Sdhaf2 Succinate dehydrogenase assembly factor 2, mitochondrial in Rattus norvegicus [Q5RJQ7]

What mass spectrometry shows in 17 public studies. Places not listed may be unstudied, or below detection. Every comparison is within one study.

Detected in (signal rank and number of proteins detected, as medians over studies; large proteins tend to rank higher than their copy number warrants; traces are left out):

• atrial cardiomyocytes [no. 1400 of 4400 (1 study)]
• heart [no. 1600 of 4100 (8 studies, middle half 740 to 2000)]
• INS-1 832/13 cells [no. 1400 of 3200 (1 study)]
• left ventricle [no. 2000 of 5400 (1 study)]
• right ventricle [no. 2100 of 5300 (1 study)]
• cardiomyocytes [no. 1800 of 3500 (2 studies, 1700 to 1800)]
• heart left ventricle [no. 2100 of 3600 (2 studies, 2000 to 2200)]
• liver [no. 3100 of 4800 (2 studies, 1300 to 4900)]
• left atrium [no. 3400 of 5600 (1 study)]
• right atrium [no. 3500 of 5700 (1 study)]
• hippocampus [no. 3900 of 5600 (1 study)]

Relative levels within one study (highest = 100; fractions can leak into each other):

• right ventricle 100, left ventricle 97, left atrium 33, right atrium 15

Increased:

• spontaneously hypertensive vs normotensive Wistar Kyoto rats at 30 weeks — cerebral arteries of spontaneously hypertensive rats vs cerebral arteries of Wistar Kyoto rats — 2.1× (n=4)

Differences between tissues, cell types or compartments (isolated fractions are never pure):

• cardiac fibroblasts vs cardiomyocytes — Rattus norvegicus — 2.7× lower (n=3)
• left atrium vs left ventricle — heart tissue of rats — 3× lower (n=3)
• right atrium vs right ventricle — heart tissue of rats — 4.9× lower (n=3)